Title: Bos taurus CKAP5 – Cytoskeleton associated protein 5 [E1B7K5]

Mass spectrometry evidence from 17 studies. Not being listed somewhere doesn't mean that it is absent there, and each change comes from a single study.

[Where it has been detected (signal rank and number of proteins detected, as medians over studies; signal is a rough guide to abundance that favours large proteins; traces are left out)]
4-6 cell embryo; no. 30 of 1600 (1 study)
8-12 cell embryo; no. 37 of 1600 (1 study)
embryo; no. 46 of 1700 (1 study)
arcuate nucleus; no. 140 of 4300 (1 study)
MDBK cells (Bos taurus with Caprine alphaherpesvirus 1); no. 370 of 3100 (1 study)
MDBK cells; no. 380 of 3100 (1 study)
oocytes; no. 230 of 700 (2 studies, 84 to 370)
blastocyst; no. 580 of 2200 (2 studies, 170 to 990)
anterior pituitary; no. 970 of 3800 (1 study)
granulosa cells; no. 1100 of 4100 (1 study)
testis; no. 1200 of 4400 (1 study)
myoblasts; no. 1500 of 4800 (1 study)
endometrial epithelial cells; no. 1100 of 1700 (1 study)
rumen epithelium; no. 1700 of 3000 (1 study)
cumulus cells; no. 1400 of 2100 (1 study)
kidney; no. 2500 of 5200 (1 study)
submandibular gland; no. 2000 of 3100 (1 study)

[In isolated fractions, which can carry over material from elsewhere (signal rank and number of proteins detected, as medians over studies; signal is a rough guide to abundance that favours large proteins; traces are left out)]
lens cortex, insoluble fraction; no. 280 of 1200 (1 study)

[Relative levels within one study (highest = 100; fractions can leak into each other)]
4-6 cell embryo 100, 8-12 cell embryo 95, blastocyst 35

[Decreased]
blastocyst vs 8-12 cell stage [pools of 4 in vivo-developed embryos from Holstein donor cows]: 2.9× (n=4)
conventional differentiation medium vs undifferentiated myoblasts in myoblast medium [primary bovine myoblast lines derived from skeletal muscle and expanded in culture]: 1.4× (n=2)

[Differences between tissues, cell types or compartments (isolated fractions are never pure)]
outer cortex region 2 vs inner cortex [insoluble fraction of lens cortex fiber cells from bovine lenses]: 2.5× higher (n=4)